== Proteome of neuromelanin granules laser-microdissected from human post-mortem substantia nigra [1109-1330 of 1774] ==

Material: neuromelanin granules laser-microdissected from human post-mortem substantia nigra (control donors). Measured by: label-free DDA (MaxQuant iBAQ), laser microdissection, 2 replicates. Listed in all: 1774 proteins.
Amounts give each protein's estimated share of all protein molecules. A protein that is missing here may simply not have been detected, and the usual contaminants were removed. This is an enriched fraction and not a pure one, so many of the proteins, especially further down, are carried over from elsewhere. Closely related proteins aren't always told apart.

Protein TFG (TFG) [Q92734]: 48 ppm, found in 1 of 2; Mitochondrial dicarboxylate carrier (B4DLN1): 48 ppm; Nucleobindin-1 (NUCB1) [Q02818]: 48 ppm; Ubiquitin-associated protein 2-like (UBAP2L) [Q14157]: 48 ppm; Protein arginine N-methyltransferase 1 (PRMT1) [Q99873]: 48 ppm; Glycogen phosphorylase, muscle form (PYGM) [P11217]: 48 ppm; Protein transport protein Sec31A (SEC31A) [O94979]: 48 ppm; Ubiquitin-like-conjugating enzyme ATG3 (ATG3) [Q9NT62]: 48 ppm; Peptidyl-prolyl cis-trans isomerase FKBP4 (FKBP4) [Q02790]: 47 ppm, found in 1 of 2; Eukaryotic translation initiation factor 1A, X-chromosomal (EIF1AX/EIF1AY) [P47813]: 47 ppm, found in 1 of 2; 1,4-alpha-glucan-branching enzyme (GBE1) [Q04446]: 47 ppm; 26S proteasome non-ATPase regulatory subunit 11 (PSMD11) [O00231]: 47 ppm; Modulator of apoptosis 1 (MOAP1) [Q96BY2]: 47 ppm; Mitochondrial inner membrane m-AAA protease component AFG3L2 (AFG3L2) [Q9Y4W6]: 47 ppm; Signal recognition particle receptor subunit beta (SRPRB) [Q9Y5M8]: 46 ppm; Eukaryotic translation initiation factor 3 subunit F (EIF3F) [O00303]: 46 ppm; ELAV-like protein 1 (ELAVL1) [Q15717]: 46 ppm, found in 1 of 2; Lysosomal protective protein (CTSA) [P10619]: 46 ppm; U1 small nuclear ribonucleoprotein A (SNRPA) [P09012]: 46 ppm; ER membrane protein complex subunit 2 (EMC2) [Q15006]: 46 ppm; Golgi reassembly-stacking protein 2 (GORASP2) [Q9H8Y8]: 46 ppm; Eukaryotic translation initiation factor 4B (EIF4B) [P23588]: 46 ppm.
26S proteasome regulatory subunit 10B (PSMC6) [P62333]: 46 ppm; Gamma-glutamylcyclotransferase (GGCT) [O75223]: 46 ppm, found in 1 of 2; Mitochondrial import receptor subunit TOM40 homolog (TOMM40) [O96008]: 45 ppm, found in 1 of 2; Pyridoxine-5'-phosphate oxidase (PNPO) [Q9NVS9]: 45 ppm; Protein LYRIC (MTDH) [Q86UE4]: 45 ppm; Calcium/calmodulin-dependent protein kinase type II subunit beta (CAMK2B) [Q13554]: 45 ppm; Renin receptor (ATP6AP2) [O75787]: 45 ppm, found in 1 of 2; N-acetylgalactosamine-6-sulfatase (GALNS) [P34059]: 45 ppm; Large ribosomal subunit protein mL49 (MRPL49) [Q13405]: 45 ppm; Signal recognition particle 14 kDa protein (SRP14) [P37108]: 45 ppm, found in 1 of 2; Lupus La protein (SSB) [P05455]: 44 ppm; Methionine adenosyltransferase 2 subunit beta (MAT2B) [Q9NZL9]: 44 ppm; 1-phosphatidylinositol 4,5-bisphosphate phosphodiesterase delta-1 (PLCD1) [P51178]: 44 ppm; Purine-rich element-binding protein gamma (PURG) [Q9UJV8]: 44 ppm; 116 kDa U5 small nuclear ribonucleoprotein component (EFTUD2) [Q15029]: 44 ppm; Receptor-type tyrosine-protein phosphatase zeta (PTPRZ1) [P23471]: 44 ppm; Cytoplasmic dynein 1 light intermediate chain 1 (DYNC1LI1) [Q9Y6G9]: 44 ppm; Secretory carrier-associated membrane protein 1 (SCAMP1) [O15126]: 43 ppm; Leucine-rich repeat-containing protein 47 (LRRC47) [Q8N1G4]: 43 ppm; Syntaxin-binding protein 5 (STXBP5) [Q5T5C0]: 43 ppm; Large ribosomal subunit protein uL23m (MRPL23) [Q16540]: 43 ppm; Fibrinogen gamma chain (FGG) [P02679]: 43 ppm.
Copine-6 (CPNE6) [O95741]: 43 ppm; Reticulon-3 (RTN3) [O95197]: 42 ppm; 3-ketoacyl-CoA thiolase, peroxisomal (ACAA1) [P09110]: 42 ppm; Cysteine desulfurase (NFS1) [Q9Y697]: 42 ppm; Iduronate 2-sulfatase (IDS) [P22304]: 42 ppm; Transformer-2 protein homolog beta (TRA2B) [P62995]: 42 ppm, found in 1 of 2; D-glutamate cyclase, mitochondrial (DGLUCY) [Q7Z3D6]: 42 ppm; cAMP-dependent protein kinase type I-alpha regulatory subunit (PRKAR1A) [P10644]: 41 ppm; Cancer-related nucleoside-triphosphatase (NTPCR) [Q9BSD7]: 41 ppm, found in 1 of 2; Cell adhesion molecule 1 (CADM1) [Q9BY67]: 41 ppm; Serine/threonine-protein kinase PAK 2 (PAK2) [Q13177]: 41 ppm; ER membrane protein complex subunit 5 (MMGT1) [Q8N4V1]: 41 ppm, found in 1 of 2; ADP-ribosylation factor 5 (ARF5) [P84085]: 40 ppm, found in 1 of 2; Guanine nucleotide-exchange factor SEC12 (PREB) [Q9HCU5]: 40 ppm; High mobility group protein B2 (HMGB2) [P26583]: 40 ppm; Transmembrane 9 superfamily member 3 (TM9SF3) [Q9HD45]: 40 ppm; Transgelin (TAGLN) [Q01995]: 40 ppm; Chondroitin sulfate glucuronyltransferase (CHPF2) [Q9P2E5]: 40 ppm, found in 1 of 2; Importin-7 (IPO7) [O95373]: 40 ppm; Tyrosine-protein phosphatase non-receptor type 11 (PTPN11) [Q06124]: 40 ppm; Synaptic vesicle glycoprotein 2A (SV2A) [Q7L0J3]: 40 ppm; CXXC motif containing zinc binding protein (CZIB) [Q9NWV4]: 40 ppm, found in 1 of 2.
26S proteasome non-ATPase regulatory subunit 10 (PSMD10) [O75832]: 40 ppm; Coatomer subunit beta' (COPB2) [P35606]: 40 ppm; 26S proteasome regulatory subunit 6A (PSMC3) [P17980]: 40 ppm; RuvB-like 1 (RUVBL1) [Q9Y265]: 39 ppm; Mitochondrial import receptor subunit TOM22 homolog (TOMM22) [Q9NS69]: 39 ppm; Golgi resident protein GCP60 (ACBD3) [Q9H3P7]: 39 ppm; Protein SGT1 homolog (SUGT1) [Q9Y2Z0]: 39 ppm; Methylmalonyl-CoA mutase, mitochondrial (MMUT) [P22033]: 39 ppm; Catalase (CAT) [P04040]: 39 ppm; Propionyl-CoA carboxylase beta chain, mitochondrial (PCCB) [P05166]: 39 ppm; EH domain-containing protein 1 (EHD1) [Q9H4M9]: 39 ppm; Flotillin-1 (FLOT1) [O75955]: 39 ppm; Band 4.1-like protein 1 (EPB41L1) [Q9H4G0]: 38 ppm; X-ray repair cross-complementing protein 6 (XRCC6) [P12956]: 38 ppm; ATP-dependent (S)-NAD(P)H-hydrate dehydratase (NAXD) [Q8IW45]: 38 ppm; Carboxypeptidase Q (CPQ) [Q9Y646]: 38 ppm; Vesicle-associated membrane protein 7 (VAMP7) [P51809]: 38 ppm, found in 1 of 2; Enoyl-CoA delta isomerase 1, mitochondrial (ECI1) [P42126]: 38 ppm; Thioredoxin domain-containing protein 5 (TXNDC5) [Q8NBS9]: 38 ppm; Kinesin light chain 1 (KLC1) [Q07866]: 38 ppm; Amine oxidase [flavin-containing] A (MAOA) [P21397]: 38 ppm; Ubiquilin-4 (UBQLN4) [Q9NRR5]: 38 ppm.
Magnesium transporter NIPA1 (NIPA1) [Q7RTP0]: 38 ppm, found in 1 of 2; NADH dehydrogenase [ubiquinone] iron-sulfur protein 7, mitochondrial (NDUFS7) [O75251]: 37 ppm, found in 1 of 2; Drebrin-like protein (DBNL) [Q9UJU6]: 37 ppm; Heme-binding protein 2 (HEBP2) [Q9Y5Z4]: 37 ppm, found in 1 of 2; Ras-related protein Rab-5A (RAB5A) [P20339]: 37 ppm; Inorganic pyrophosphatase 2, mitochondrial (PPA2) [Q9H2U2]: 37 ppm; Programmed cell death protein 6 (PDCD6) [O75340]: 37 ppm, found in 1 of 2; Histone H1.10 (H1-10) [Q92522]: 37 ppm; Alpha-actinin-4 (ACTN4) [O43707]: 37 ppm; Matrin-3 (MATR3) [P43243]: 37 ppm; Casein kinase II subunit beta (CSNK2B) [P67870]: 36 ppm; Haloacid dehalogenase-like hydrolase domain-containing protein 2 (HDHD2) [Q9H0R4]: 36 ppm, found in 1 of 2; Stromal membrane-associated protein 1 (SMAP1) [Q8IYB5]: 36 ppm, found in 1 of 2; Proteasome subunit alpha type-5 (PSMA5) [P28066]: 36 ppm; NADH-ubiquinone oxidoreductase chain 4 (MT-ND4) [P03905]: 36 ppm, found in 1 of 2; Vesicle-associated membrane protein-associated protein A (VAPA) [Q9P0L0]: 36 ppm; Eukaryotic translation initiation factor 3 subunit B (EIF3B) [P55884]: 36 ppm; Opioid-binding protein/cell adhesion molecule (OPCML) [Q14982]: 36 ppm; Nck-associated protein 1 (NCKAP1) [Q9Y2A7]: 36 ppm; Catenin beta-1 (CTNNB1) [P35222]: 36 ppm; Tubulin-specific chaperone A (TBCA) [O75347]: 36 ppm, found in 1 of 2; [Pyruvate dehydrogenase (acetyl-transferring)] kinase isozyme 3, mitochondrial (PDK3) [Q15120]: 36 ppm.
Sorting nexin-12 (SNX12) [Q9UMY4]: 35 ppm, found in 1 of 2; Dual specificity mitogen-activated protein kinase kinase 2 (MAP2K2) [P36507]: 35 ppm; Mitochondrial pyruvate carrier 2 (MPC2) [O95563]: 35 ppm, found in 1 of 2; Ras-related protein Rab-8B (RAB8B) [Q92930]: 35 ppm, found in 1 of 2; Sorbitol dehydrogenase (SORD) [Q00796]: 35 ppm, found in 1 of 2; COP9 signalosome complex subunit 7a (COPS7A) [Q9UBW8]: 35 ppm; Mitochondrial adenyl nucleotide antiporter SLC25A25 (SLC25A25) [Q6KCM7]: 35 ppm; Adenylyl cyclase-associated protein 2 (CAP2) [P40123]: 35 ppm; cGMP-dependent 3',5'-cyclic phosphodiesterase (PDE2A) [O00408]: 34 ppm; Kinesin-like protein KIF21A (KIF21A) [Q7Z4S6]: 34 ppm; Cold shock domain-containing protein E1 (CSDE1) [O75534]: 34 ppm; 26S proteasome non-ATPase regulatory subunit 4 (PSMD4) [P55036]: 34 ppm; 3-hydroxyisobutyrate dehydrogenase, mitochondrial (HIBADH) [P31937]: 34 ppm; Fatty acid CoA ligase Acsl3 (ACSL3) [O95573]: 34 ppm; NADH dehydrogenase [ubiquinone] 1 beta subcomplex subunit 7 (NDUFB7) [P17568]: 34 ppm, found in 1 of 2; rRNA 2'-O-methyltransferase fibrillarin (FBL) [P22087]: 34 ppm, found in 1 of 2; Small glutamine-rich tetratricopeptide repeat-containing protein alpha (SGTA) [O43765]: 34 ppm, found in 1 of 2; Abl interactor 1 (ABI1) [Q8IZP0]: 34 ppm; Syntaxin-8 (STX8) [Q9UNK0]: 33 ppm; NADP-dependent malic enzyme, mitochondrial (ME3) [Q16798]: 33 ppm; Protein NipSnap homolog 3A (NIPSNAP3A) [Q9UFN0]: 33 ppm; Glycerol-3-phosphate dehydrogenase [NAD(+)], cytoplasmic (GPD1) [P21695]: 33 ppm.
Eukaryotic translation initiation factor 3 subunit A (EIF3A) [Q14152]: 33 ppm; NAD(P)H-hydrate epimerase (NAXE) [Q8NCW5]: 33 ppm; Fibrinogen alpha chain (FGA) [P02671]: 33 ppm; NADH dehydrogenase [ubiquinone] 1 alpha subcomplex assembly factor 4 (NDUFAF4) [Q9P032]: 33 ppm; Actin-related protein 3 (ACTR3) [P61158]: 33 ppm; Electrogenic sodium bicarbonate cotransporter 1 (SLC4A4) [Q9Y6R1]: 33 ppm; Transmembrane 9 superfamily member 2 (TM9SF2) [Q99805]: 33 ppm; Heterogeneous nuclear ribonucleoprotein R (HNRNPR) [O43390]: 33 ppm; 2-oxoglutarate dehydrogenase-like, mitochondrial (OGDHL) [Q9ULD0]: 32 ppm; (3R)-3-hydroxyacyl-CoA dehydrogenase (HSD17B8) [Q92506]: 32 ppm, found in 1 of 2; Lamin-B1 (LMNB1) [P20700]: 32 ppm, found in 1 of 2; Cytosolic 10-formyltetrahydrofolate dehydrogenase (ALDH1L1) [O75891]: 32 ppm; AP-1 complex subunit gamma-1 (AP1G1) [O43747]: 32 ppm; Ubiquilin-2 (UBQLN2) [Q9UHD9]: 32 ppm; Endonuclease domain-containing 1 protein (ENDOD1) [O94919]: 32 ppm; Probable phospholipid-transporting ATPase IIA (ATP9A) [O75110]: 31 ppm; N-acetyl-D-glucosamine kinase (NAGK) [Q9UJ70]: 31 ppm, found in 1 of 2; Angiotensinogen (AGT) [P01019]: 31 ppm; Alpha-endosulfine (ENSA/ARPP19) [O43768]: 31 ppm, found in 1 of 2; Sterol carrier protein 2 (SCP2) [P22307]: 31 ppm; Large ribosomal subunit protein uL13m (MRPL13) [Q9BYD1]: 31 ppm; COP9 signalosome complex subunit 1 (GPS1) [Q13098]: 31 ppm.
BTB/POZ domain-containing protein KCTD12 (KCTD12) [Q96CX2]: 31 ppm; Nicotinamide phosphoribosyltransferase (NAMPT) [P43490]: 31 ppm; Calcium/calmodulin-dependent protein kinase type II subunit delta (CAMK2D) [Q13557]: 31 ppm; CD44 antigen (CD44) [P16070]: 31 ppm; NSFL1 cofactor p47 (NSFL1C) [Q9UNZ2]: 30 ppm; Glutaredoxin-1 (GLRX) [P35754]: 30 ppm, found in 1 of 2; Coatomer subunit epsilon (COPE) [O14579]: 30 ppm; Dystrobrevin alpha (DTNA/DTNB) [Q9Y4J8]: 30 ppm; Isochorismatase domain-containing protein 1 (ISOC1) [Q96CN7]: 30 ppm; Inactive hydroxysteroid dehydrogenase-like protein 1 (HSDL1) [Q3SXM5]: 30 ppm; Proteasome subunit beta type-1 (PSMB1) [P20618]: 30 ppm, found in 1 of 2; GRIP1-associated protein 1 (GRIPAP1) [Q4V328]: 30 ppm; Protein phosphatase 1E (PPM1E) [Q8WY54]: 30 ppm; Sodium-dependent dopamine transporter (SLC6A3) [Q01959]: 30 ppm; Reticulocalbin-1 (RCN1) [Q15293]: 29 ppm; Endoplasmic reticulum-Golgi intermediate compartment protein 1 (ERGIC1) [Q969X5]: 29 ppm; Phytanoyl-CoA hydroxylase-interacting protein (PHYHIP) [Q92561]: 29 ppm, found in 1 of 2; Probable D-lactate dehydrogenase, mitochondrial (LDHD) [Q86WU2]: 29 ppm; Actin-related protein 2/3 complex subunit 5 (ARPC5) [O15511]: 29 ppm, found in 1 of 2; Outer mitochondrial transmembrane helix translocase (ATAD1) [Q8NBU5]: 29 ppm; MICOS complex subunit MIC27 (APOOL) [Q6UXV4]: 29 ppm; Pyrroline-5-carboxylate reductase 2 (PYCR2) [Q96C36]: 29 ppm, found in 1 of 2.
Proteasome subunit beta type-4 (PSMB4) [P28070]: 28 ppm, found in 1 of 2; Vesicle transport through interaction with t-SNAREs homolog 1B (VTI1B) [Q9UEU0]: 28 ppm, found in 1 of 2; Mitochondrial import inner membrane translocase subunit TIM50 (TIMM50) [Q3ZCQ8]: 28 ppm; Leukotriene A-4 hydrolase (LTA4H) [P09960]: 28 ppm; WD repeat-containing protein 37 (WDR37) [Q9Y2I8]: 28 ppm; 2-oxoisovalerate dehydrogenase subunit alpha, mitochondrial (BCKDHA) [P12694]: 28 ppm, found in 1 of 2; Guanine nucleotide-binding protein G(z) subunit alpha (GNAZ) [P19086]: 28 ppm, found in 1 of 2; Eukaryotic translation initiation factor 2 subunit 3 (EIF2S3/EIF2S3B) [P41091]: 27 ppm, found in 1 of 2; Kinesin-1 heavy chain (KIF5B) [P33176]: 27 ppm; Acylglycerol kinase, mitochondrial (AGK) [Q53H12]: 27 ppm; Pleckstrin homology domain-containing family B member 1 (PLEKHB1) [Q9UF11]: 27 ppm, found in 1 of 2; Septin-9 (SEPTIN9) [Q9UHD8]: 27 ppm; AP-3 complex subunit mu-1 (AP3M1) [Q9Y2T2]: 27 ppm; Bifunctional phosphoribosylaminoimidazole carboxylase/phosphoribosylaminoimidazole succinocarboxamide synthetase (PAICS) [P22234]: 27 ppm; Nucleoside diphosphate kinase 3 (NME3) [Q13232]: 27 ppm, found in 1 of 2; Neural cell adhesion molecule L1 (L1CAM) [P32004]: 27 ppm; 26S proteasome non-ATPase regulatory subunit 2 (PSMD2) [Q13200]: 27 ppm; Programmed cell death 6-interacting protein (PDCD6IP) [Q8WUM4]: 27 ppm; Glycylpeptide N-tetradecanoyltransferase 1 (NMT1/NMT2) [P30419]: 27 ppm, found in 1 of 2; Deoxyuridine 5'-triphosphate nucleotidohydrolase, mitochondrial (DUT) [P33316]: 27 ppm; Ezrin (EZR) [P15311]: 27 ppm; RNA 3'-terminal phosphate cyclase (RTCA) [O00442]: 27 ppm.
H(+)/Cl(-) exchange transporter 7 (CLCN7) [P51798]: 27 ppm; Oligosaccharyltransferase complex subunit OSTC (OSTC) [Q9NRP0]: 26 ppm, found in 1 of 2; Acyl-coenzyme A thioesterase MBLAC2 (MBLAC2) [Q68D91]: 26 ppm; AP-2 complex subunit alpha-2 (AP2A2) [O94973]: 26 ppm; 26S proteasome non-ATPase regulatory subunit 1 (PSMD1) [Q99460]: 26 ppm; Dynamin-2 (DNM2) [P50570]: 26 ppm, found in 1 of 2; COP9 signalosome complex subunit 5 (COPS5) [Q92905]: 26 ppm; 1-acyl-sn-glycerol-3-phosphate acyltransferase epsilon (AGPAT5) [Q9NUQ2]: 26 ppm; Bifunctional purine biosynthesis protein ATIC (ATIC) [P31939]: 26 ppm; Adenine phosphoribosyltransferase (APRT) [P07741]: 26 ppm, found in 1 of 2; Ras-related GTP-binding protein C (RRAGC/RRAGD) [Q9HB90]: 26 ppm; MAGUK p55 subfamily member 2 (MPP2) [Q14168]: 26 ppm, found in 1 of 2; Rap1 GTPase-activating protein 1 (RAP1GAP) [P47736]: 26 ppm; Monocarboxylate transporter 1 (SLC16A1) [P53985]: 25 ppm, found in 1 of 2; Junctional adhesion molecule B (JAM2) [P57087]: 25 ppm; Neuronal cell adhesion molecule (NRCAM) [Q92823]: 25 ppm; Cellular retinoic acid-binding protein 1 (CRABP1) [P29762]: 25 ppm, found in 1 of 2; Eukaryotic translation initiation factor 3 subunit G (EIF3G) [O75821]: 25 ppm; Guanine nucleotide-binding protein subunit beta-5 (GNB5) [O14775]: 25 ppm; Protein transport protein Sec23A (SEC23A) [Q15436]: 25 ppm; DnaJ homolog subfamily A member 3, mitochondrial (DNAJA3) [Q96EY1]: 25 ppm, found in 1 of 2; Serine/threonine-protein phosphatase PP1-beta catalytic subunit (PPP1CB) [P62140]: 25 ppm, found in 1 of 2.
Golgi phosphoprotein 3-like (GOLPH3L) [Q9H4A5]: 25 ppm; Peptidyl-prolyl cis-trans isomerase NIMA-interacting 1 (PIN1) [Q13526]: 25 ppm, found in 1 of 2.